Primary metabolites in fasting plasma from healthy adult humans by GC-TOF MS

Plasma was collected after an 8-hour fast from healthy adults, who served as the age-, sex- and BMI-matched comparison group in a study of Wilson disease. Small polar metabolites were extracted and chemically derivatized (methoximation followed by trimethylsilylation) so they could be separated by gas chromatography and detected by time-of-flight mass spectrometry. This approach covers amino acids, sugars, organic acids and free fatty acids well, but not larger lipids.

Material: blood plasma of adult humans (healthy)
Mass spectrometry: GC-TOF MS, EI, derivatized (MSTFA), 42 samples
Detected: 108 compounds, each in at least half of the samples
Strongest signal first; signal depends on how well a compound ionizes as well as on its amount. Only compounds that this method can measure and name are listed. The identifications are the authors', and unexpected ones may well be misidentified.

Urea
Glucose
Alanine
Valine
Cholesterol
Stearic acid
Lactic acid
Pyroglutamic acid
Leucine
Phosphate
Glycine
Isoleucine
Tyrosine
Proline
Citric acid
Glutamine
Palmitic acid
Glycerol
Serine
Uric acid
Mannose
Tryptophan
Oxalic acid
2-Hydroxybutyric acid
Phenylalanine
Threonine
Ornithine
2-Aminobutyric acid
Lysine
myo-Inositol
3-Hydroxybutyric acid
2-Ketoisocaproic acid
Benzoic acid
beta-Alanine
Pyruvic acid
Oleic acid
Pentadecanoic acid
Ethanolamine
alpha-Tocopherol
Threonic acid
Methionine
Glutamic acid
Aminomalonic acid
Pelargonic acid
Lauric acid
Glyceric acid
trans-4-Hydroxyproline
2-Deoxytetronic acid
Creatinine
Nicotinic acid
Linoleic acid
Asparagine
Myristic acid
Histidine
Heptadecanoic acid
Lyxitol
Cysteine
4-Hydroxybutyric acid
Aspartic acid
Arabitol
3-Aminoisobutyric acid
Benzyl alcohol
Arachidic acid
Indole-3-propionic acid
Shikimic acid
Indole-3-acetic acid
N-Acetylornithine
Pseudouridine
Oxamic acid
N-Acetylglutamic acid
1,3-Propanediol
Indole-3-lactic acid
Mannitol
Hippuric acid
Glycolic acid
Parabanic acid
Arachidonic acid
Lactulose
Isothreonic acid
Hypoxanthine
Hexuronic acid
Palmitoleic acid
2-Oxoglutaric acid
Hexitol
Sorbitol
Isocitric acid
Taurine
Succinic acid
Uridine
Gamma-tocopherol
Malic acid
Capric acid
Threitol or Erythritol
Cystine
MG 18:1
Gluconic acid
Citrulline
MG 16:0
Ribose
Pyrophosphate
Ribonic acid
Salicylic acid
Quinic acid
Fucose
Glycerol 3-phosphate
Sucrose
Xanthine
5-Methoxytryptamine

Urea and glucose lead the list, followed by alanine and the branched-chain amino acid valine, with leucine a little further down. That matches the known makeup of fasting human plasma. Free fatty acids such as stearic and palmitic acid appear alongside cholesterol, and lactate and citrate stand in for central carbon metabolism.